fdnH Formate dehydrogenase, nitrate-inducible, iron-sulfur subunit, Escherichia coli

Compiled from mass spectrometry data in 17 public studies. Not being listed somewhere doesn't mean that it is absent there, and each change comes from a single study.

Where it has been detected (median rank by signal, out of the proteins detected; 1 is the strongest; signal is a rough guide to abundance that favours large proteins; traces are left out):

cultured cells [#1100 of 2300 (13 studies, middle half 990 to 1400)]
cultured cells (Escherichia coli with Escherichia phage hildybeyeler) [#1200 of 2400 (1 study)]
cultured cells (Escherichia coli with Escherichia virus T7) [#1900 of 2700 (1 study)]

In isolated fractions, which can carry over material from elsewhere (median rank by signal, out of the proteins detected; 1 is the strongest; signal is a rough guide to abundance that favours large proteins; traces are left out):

cultured cells, Tris/Triton X-100-soluble fraction [#190 of 820 (1 study)]
cultured cells, membrane vesicles, gradient fraction 4 [#420 of 2000 (1 study)]
cultured cells, membrane vesicles, gradient fraction 5 [#490 of 2000 (1 study)]
cultured cells, membrane vesicles, gradient fraction 6 [#590 of 2000 (1 study)]

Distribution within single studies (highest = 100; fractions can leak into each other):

fractions of cultured cells: membrane vesicles, gradient fraction 4 100, membrane vesicles, gradient fraction 5 75, membrane vesicles, gradient fraction 3 67, membrane vesicles, gradient fraction 6 58, down to membrane vesicles 28
fractions of cultured cells: Tris/Triton X-100-soluble fraction 100

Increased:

Escherichia coli BW25113 cells grown anaerobically in LB with nitrate | tusA deletion vs wild type | 4.4-fold (n=3)
Escherichia coli BW25113 cells grown anaerobically in LB with nitrate | mnmA deletion vs wild type | 2.1-fold (n=3)

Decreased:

Escherichia coli ATCC 25922 grown to early stationary phase in Mueller-Hinton broth | nitroxoline-resistant mutant M1 vs wild type | 1.6-fold (n=4)
Escherichia coli ATCC 25922 grown to early stationary phase in Mueller-Hinton broth | nitroxoline-resistant mutant M10 vs wild type | 5.5-fold (n=4)
Escherichia coli BW25113 cells grown anaerobically in LB with nitrate | 2,2'-dipyridyl (iron chelation) vs no chelator, in tusA deletion | 11-fold (n=3)
Escherichia coli BW25113 cells grown in Mueller Hinton broth, stationary phase | tolC ybjP double deletion vs wild type, stationary phase | 1.5-fold (n=3)

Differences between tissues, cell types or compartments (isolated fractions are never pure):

Escherichia coli K-12 MG1655 cells grown in LB to early stationary phase | Tris/Triton X-100-soluble fraction vs Tris-soluble fraction | quantified only in Triton-soluble (n=3)